PININ-TurboID proximity labeling versus nuclear TurboID-YFP in Arabidopsis thaliana seedlings [1-184 of 368]

PININ is a paralog and interactor of ACINUS. Like ACINUS, it can form a complex with SAP18 and an SR-type protein that influences alternative splicing. PININ was fused to the biotin ligase TurboID under its own promoter in an acinus pinin double mutant. Ten-day-old seedlings were given biotin for one hour, biotinylated proteins were captured on streptavidin beads, and these were compared with a nuclear TurboID-YFP control.

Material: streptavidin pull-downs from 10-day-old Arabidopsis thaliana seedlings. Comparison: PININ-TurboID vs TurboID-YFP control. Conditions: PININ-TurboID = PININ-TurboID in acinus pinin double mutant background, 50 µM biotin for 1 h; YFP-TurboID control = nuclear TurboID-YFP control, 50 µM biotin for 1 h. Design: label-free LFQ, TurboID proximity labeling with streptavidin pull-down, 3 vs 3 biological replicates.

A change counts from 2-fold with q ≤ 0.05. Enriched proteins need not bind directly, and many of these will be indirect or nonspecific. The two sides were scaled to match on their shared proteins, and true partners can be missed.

Of 1763 proteins compared, 368 were enriched.

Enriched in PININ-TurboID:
id	accession	protein	fold_change	consistent_replicates
AT3G13200.1	AT3G13200.1	Cwf15 / Cwc15 cell cycle control family protein	200-fold	3/3
FIPS5	F4KDH9	FIP1[V]-like protein	180-fold	3/3
SMP2	O23174	Pre-mRNA-splicing factor SLU7-B	140-fold	3/3
THO2	F4IAT2	THO complex subunit 2	140-fold	3/3
MOS11	Q9LZ08	Protein MODIFIER OF SNC1 11	120-fold	3/3
At2g29210	AT2G29210	splicing factor PWI domain-containing protein	91-fold	3/3
SKIP	O80653	SNW/SKI-interacting protein	87-fold	3/3
AT1G15200	AT1G15200	protein-protein interaction regulator family protein	84-fold	3/3
At1g10580	AT1G10580	Transducin/WD40 repeat-like superfamily protein	80-fold	3/3
At2g44710	AT2G44710	RNA-binding (RRM/RBD/RNP motifs) family protein	78-fold	3/3
CDC5	P92948	Cell division cycle 5-like protein	75-fold	3/3
At5g47430	B9DFV2	E3 ubiquitin ligase PQT3-like	71-fold	3/3
CYP63	Q9LY75	Peptidyl-prolyl cis-trans isomerase CYP63	57-fold	3/3
At2g02160	Q9ZUM0	Zinc finger CCCH domain-containing protein 17	54-fold	3/3
CLO	Q9LNC5	110 kDa U5 small nuclear ribonucleoprotein component CLO	52-fold	3/3
GTE4	Q9LNC4	Transcription factor GTE4	51-fold	3/3
At3g12640	AT3G12640	RNA binding (RRM/RBD/RNP motifs) family protein	50-fold	3/3
At5g64270	AT5G64270	splicing factor, putative	49-fold	3/3
CYP57	Q6Q152	Peptidyl-prolyl cis-trans isomerase CYP57	46-fold	3/3
RH40	Q9SQV1	DEAD-box ATP-dependent RNA helicase 40	39-fold	3/3
ESP3	Q8VY00	Pre-mRNA-splicing factor ATP-dependent RNA helicase DEAH1	38-fold	3/3
At4g26450	P0CB21	Uncharacterized protein At4g26450	38-fold	3/3
At5g41770	AT5G41770	crooked neck protein, putative / cell cycle protein, putative	38-fold	3/3
RZ1B	O22703	Glycine-rich RNA-binding protein RZ1B	35-fold	3/3
DRT111	P42698	DNA-damage-repair/toleration protein 111	35-fold	3/3
RLT1	F4HY56	Homeobox-DDT domain protein RLT1	35-fold	3/3
AT4G28990	AT4G28990	RNA-binding protein-related	30-fold	3/3
AT1G31870.2	AT1G31870.2	unknown protein	28-fold	3/3
At2g45640	O64644	Histone deacetylase complex subunit SAP18	27-fold	3/3
AT5G55670	AT5G55670	RNA-binding (RRM/RBD/RNP motifs) family protein	25-fold	3/3
PRP8A/PRP8B	Q9SSD2	Pre-mRNA-processing-splicing factor 8A	24-fold	3/3
PRL1	Q42384	Protein pleiotropic regulatory locus 1	24-fold	3/3
At1g80930	AT1G80930	MIF4G domain-containing protein / MA3 domain-containing protein	24-fold	3/3
AT5G17900.1	AT5G17900.1	microfibrillar-associated protein-related	24-fold	3/3
AT1G67580.2	AT1G67580.2	Protein kinase superfamily protein	23-fold	3/3
AT3G23900	AT3G23900	RNA recognition motif (RRM)-containing protein	22-fold	3/3
CYP95	Q8RWY7	Peptidyl-prolyl cis-trans isomerase CYP95	20-fold	3/3
AT5G38600.1	AT5G38600.1	Proline-rich spliceosome-associated (PSP) family protein / zinc knuckle (CCHC-type) family protein	20-fold	3/3
SMU2	O48713	Suppressor of mec-8 and unc-52 protein homolog 2	20-fold	3/3
CPL1	Q5YDB6	RNA polymerase II C-terminal domain phosphatase-like 1	17-fold	3/3
At3g56720	AT3G56720	unknown protein	17-fold	3/3
MTB	Q94AI4	N6-adenosine-methyltransferase non-catalytic subunit MTB	17-fold	3/3
At3g49601	AT3G49601	FUNCTIONS IN: molecular_function unknown	16-fold	3/3
DXO1	Q8RY73	NAD-capped RNA hydrolase DXO1	16-fold	3/3
RSA1	F4IS91	Protein SHORT ROOT IN SALT MEDIUM 1	16-fold	3/3
CDC73	Q9LJ87	Protein CDC73 homolog	16-fold	3/3
At5g28740	AT5G28740	Tetratricopeptide repeat (TPR)-like superfamily protein	15-fold	3/3
At4g19190	Q8VZ67	Uncharacterized zinc finger CCHC domain-containing protein At4g19190	15-fold	3/3
RBM25	Q8VY15	RNA-binding motif protein 25	14-fold	3/3
SPT16	O82491	FACT complex subunit SPT16	14-fold	3/3
AT1G70180	AT1G70180	Sterile alpha motif (SAM) domain-containing protein	14-fold	3/3
At3g62330	AT3G62330	Zinc knuckle (CCHC-type) family protein	14-fold	3/3
GRP3	Q9SL15	Glycine-rich protein 3	13-fold	3/3
THO5B	F4K4J0	THO complex subunit 5B	13-fold	3/3
RRC1	Q9C5J3	Protein RRC1	12-fold	3/3
AT5G40490.1	AT5G40490.1	RNA-binding (RRM/RBD/RNP motifs) family protein	12-fold	3/3
ALY3	Q94EH8	THO complex subunit 4C	12-fold	3/3
CHR5	F4IV99	Protein CHROMATIN REMODELING 5	12-fold	3/3
VIP2	F4HQA1	Protein PAF1 homolog	12-fold	3/3
SF1	Q9LU44	Splicing factor-like protein 1	11-fold	3/3
PRP38	Q8LB54	Pre-mRNA-splicing factor 38	11-fold	3/3
FDM4	Q9LMH6	Factor of DNA methylation 4	11-fold	3/3
CSU2	F4HVZ5	Protein COP1 SUPPRESSOR 2	11-fold	3/3
MOS2	Q9C801	Protein MOS2	11-fold	3/3
CTN	F4I2J8	Splicing factor Cactin	11-fold	3/3
ALY4	Q6NQ72	THO complex subunit 4D	11-fold	3/3
RZ1C	Q8RWN5	Glycine-rich RNA-binding protein RZ1C	10-fold	3/3
SR45	Q9SEE9	Serine/arginine-rich splicing factor SR45	10-fold	3/3
GEBPL	Q9SB42	GLABROUS1 enhancer-binding protein-like	10-fold	3/3
VIP5	Q9C950	Protein RTF1 homolog	10-fold	3/3
AT5G53440.1	AT5G53440.1	unknown protein	10-fold	3/3
At3g07030	AT3G07030	Alba DNA/RNA-binding protein	10-fold	3/3
RH14	Q8H136	DEAD-box ATP-dependent RNA helicase 14	9.9-fold	3/3
At3g18790	AT3G18790	FUNCTIONS IN: molecular_function unknown	9.6-fold	3/3
CUV	F4K2E9	Pre-mRNA-splicing factor ATP-dependent RNA helicase DEAH7	9.5-fold	3/3
RH35	Q9LU46	DEAD-box ATP-dependent RNA helicase 35	9.3-fold	3/3
At1g14650	Q8RXF1	Probable splicing factor 3A subunit 1	9.2-fold	3/3
SCL30	Q8L3X8	Serine/arginine-rich SC35-like splicing factor SCL30	9.2-fold	3/3
AT2G47640	AT2G47640	Small nuclear ribonucleoprotein family protein	8.9-fold	3/3
SMD3B	Q9LM92	Small nuclear ribonucleoprotein SmD3b	8.6-fold	3/3
BRR2A	Q9SYP1	DExH-box ATP-dependent RNA helicase DExH12	8.5-fold	3/3
CBP20	Q9XFD1	Nuclear cap-binding protein subunit 2	8.2-fold	3/3
At2g38770	AT2G38770	P-loop containing nucleoside triphosphate hydrolases superfamily protein	8.1-fold	3/3
AT4G21660	AT4G21660	proline-rich spliceosome-associated (PSP) family protein	8-fold	3/3
At3g03340	AT3G03340	LUC7 related protein	7.9-fold	3/3
TIC	Q94KE2	Protein TIME FOR COFFEE	7.8-fold	3/3
DDL	Q8W4D8	FHA domain-containing protein DDL	7.7-fold	3/3
AT4G24270	AT4G24270	EMBRYO DEFECTIVE 140	7.7-fold	3/3
At3g26560	Q38953	Probable pre-mRNA-splicing factor ATP-dependent RNA helicase DEAH5	7.6-fold	3/3
AT3G13990	AT3G13990	Kinase-related protein of unknown function (DUF1296)	7.6-fold	3/3
TIC100	Q8LPR8	Protein TIC 100	7.5-fold	3/3
ATRX	F4HW51	Protein CHROMATIN REMODELING 20	7.5-fold	3/3

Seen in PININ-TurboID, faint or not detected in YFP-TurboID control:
id	protein_id	description	replicates_detected
At1g25682	AT1G25682	Family of unknown function (DUF572)	3/3
WLIM2B	Q9M047	LIM domain-containing protein WLIM2b	3/3
At2g27285	AT2G27285	Coiled-coil domain-containing protein 55 (DUF2040)	3/3
AT4G20440	AT4G20440	small nuclear ribonucleoprotein associated protein B	3/3
AT3G25840	AT3G25840	Protein kinase superfamily protein	3/3
At1g62080	O04575	UPF0540 protein At1g62080	3/3
At3g21290	AT3G21290	dentin sialophosphoprotein-related	3/3
AT4G28480	AT4G28480	DNAJ heat shock family protein	3/3
MON1	Q9SKN1	Vacuolar fusion protein MON1 homolog	3/3
RH46	Q9LYJ9	DEAD-box ATP-dependent RNA helicase 46	3/3
At3g07790	AT3G07790	DGCR14-related	3/3
At5g19960	AT5G19960	RNA-binding (RRM/RBD/RNP motifs) family protein	3/3
SMP1	Q9SHY8	Pre-mRNA-splicing factor SLU7-A	3/3
At3g20650	Q9LHQ7	mRNA cap guanine-N(7) methyltransferase 1	3/3
MTA	O82486	N(6)-adenosine-methyltransferase MT-A70-like	3/3
SWAP1	O49570	SUPPRESSOR-OF-WHITE-APRICOT/SURP RNA-binding domain containing protein 1	3/3
At1g62000	Q39168	UPF0540 protein At1g62000	3/3
VIP4	Q9FNQ0	Protein LEO1 homolog	3/3
At1g21580	P0C945	Uncharacterized protein At1g21580	3/3
SAC3A	F4IUY8	SAC3 family protein A	3/3
At2g19270	AT2G19270	AT2G19270 protein	3/3
AT4G10970	AT4G10970	unknown protein	3/3
At1g62060	O04573	UPF0540 protein At1g62060	3/3
MOS4	Q949S9	Pre-mRNA-splicing factor SPF27 homolog	3/3
AT2G36485.1	AT2G36485.1	ENTH/VHS family protein	3/3
At3g21810	Q93XW7	Zinc finger CCCH domain-containing protein 40	3/3
At1g10890	P0CB26	Uncharacterized protein At1g10890	3/3
At3g18640	Q9LIH5	Zinc finger CCCH domain-containing protein 38	3/3
CYP18-2	Q9SIH1	Peptidyl-prolyl cis-trans isomerase CYP18-2	3/3
OBAP2A	Q941A4	Oil body-associated protein 2A	3/3
AT1G29220	AT1G29220	transcriptional regulator family protein	3/3
At3g52120	Q94C11	SURP and G-patch domain-containing protein 1-like protein	3/3
SRL1	Q8RWB1	Pre-mRNA splicing factor SR-like 1	3/3
CYCL1-1	Q8RWV3	Cyclin-L1-1	3/3
ARS1	Q9M8S7	Protein ABA AND ROS SENSITIVE 1	3/3
At2g16860	AT2G16860	GCIP-interacting family protein	3/3
At1g03140	AT1G03140	splicing factor Prp18 family protein	3/3
NSRA	A1A6K6	Nuclear speckle RNA-binding protein A	3/3
AT4G39160	AT4G39160	Homeodomain-like superfamily protein	3/3
AGO2	Q9SHF3	Protein argonaute 2	3/3
FIP2	O23550	Protein FIP2	3/3
At3g51120	Q9SD34	Zinc finger CCCH domain-containing protein 44	3/3
CSU1	Q9SY88	E3 ubiquitin-protein ligase CSU1	3/3
GBF1	P42774	G-box-binding factor 1	3/3
UPF2	F4IUX6	Regulator of nonsense transcripts UPF2	3/3
BZIP16	Q501B2	bZIP transcription factor 16	3/3
PAPS1	Q9LMT2	Nuclear poly(A) polymerase 1	3/3
CPL3	Q8LL04	RNA polymerase II C-terminal domain phosphatase-like 3	3/3
GTE7	Q7Y214	Transcription factor GTE7	3/3
IDD5	Q9ZUL3	Protein indeterminate-domain 5, chloroplastic	3/3
AT2G24990	AT2G24990	Serine/threonine-protein kinase Rio1	3/3
At5g19920	AT5G19920	Transducin/WD40 repeat-like superfamily protein	3/3
At1g06720	AT1G06720	P-loop containing nucleoside triphosphate hydrolases superfamily protein	3/3
At1g05910	F4IAE9	ATPase family AAA domain-containing protein At1g05910	3/3
GTE2	Q9LXA7	Transcription factor GTE2	3/3
At3g45830	AT3G45830	unknown protein	3/3
At2g32000	F4ISQ7	DNA topoisomerase 3-beta	3/3
UBA1A	Q9SHZ6	UBP1-associated proteins 1A	3/3
ATXR3	O23372	Histone-lysine N-methyltransferase ATXR3	3/3
EML4	Q08A72	Protein EMSY-LIKE 4	3/3
At4g12640	AT4G12640	RNA recognition motif (RRM)-containing protein	3/3
MLN51	Q93ZJ9	Protein MLN51 homolog	3/3
RH28	Q9ZRZ8	DEAD-box ATP-dependent RNA helicase 28	3/3
SGS3	Q9LDX1	Protein SUPPRESSOR OF GENE SILENCING 3	3/3
At2g32910	AT2G32910	DCD (Development and Cell Death) domain protein	3/3
CCZ1A	F4I2S4	Vacuolar fusion protein CCZ1 homolog A	3/3
At1g32360	Q9LQM3	Zinc finger CCCH domain-containing protein 12	3/3
GTE10	Q9FGW9	Transcription factor GTE10	3/3
TCP8	Q9C518	Transcription factor TCP8	3/3
AT4G32620	AT4G32620	Enhancer of polycomb-like transcription factor protein	3/3
IQD2	Q93ZH7	Protein IQ-DOMAIN 2	3/3
RFC1	Q9C587	Replication factor C subunit 1	3/3
LIG4	Q9LL84	DNA ligase 4	3/3
GTE3	Q9S7T1	Transcription factor GTE3, chloroplastic	3/3
At5g12410	AT5G12410	THUMP domain-containing protein	3/3
XCT	Q8H110	Protein XAP5 CIRCADIAN TIMEKEEPER	3/3
STIPL1	Q9SHG6	Septin and tuftelin-interacting protein 1 homolog 1	3/3
PQT3	F4JP52	E3 ubiquitin ligase PARAQUAT TOLERANCE 3	3/3
AT3G13224	AT3G13224	RNA-binding (RRM/RBD/RNP motifs) family protein	3/3
At2g40630	AT2G40630	Uncharacterized conserved protein (UCP030365)	3/3
PRP40C	Q9LT25	Pre-mRNA-processing protein 40C	3/3
CHR17	F4JY24	ISWI chromatin-remodeling complex ATPase CHR17	3/3
At3g62900	AT3G62900	CW-type Zinc Finger	3/3
AT5G15270	AT5G15270	RNA-binding KH domain-containing protein	3/3
AT2G02570	AT2G02570	nucleic acid binding	3/3
At1g04680	Q940Q1	Probable pectate lyase 1	3/3
AT5G09390	AT5G09390	CD2-binding protein-related	3/3
XLG3	Q9C516	Extra-large guanine nucleotide-binding protein 3	3/3
SNRNP48	Q9M8X2	U11/U12 small nuclear ribonucleoprotein 48 kDa protein	3/3
AT5G52530	AT5G52530	dentin sialophosphoprotein-related	3/3
At3g52250	AT3G52250	Duplicated homeodomain-like superfamily protein	3/3
At5g64160	AT5G64160	unknown protein	3/3

Many enriched proteins belong to the core spliceosome and its Prp19-associated complex, including CDC5, SKIP, a crooked neck homolog, CWC15, the U5 protein CLO and DEAH helicases. SAP18, the known partner in the PININ/ACINUS complex, is enriched about 27-fold. Transcription-coupled factors such as THO2, the PAF1 homolog VIP2 and SPT6 also appear.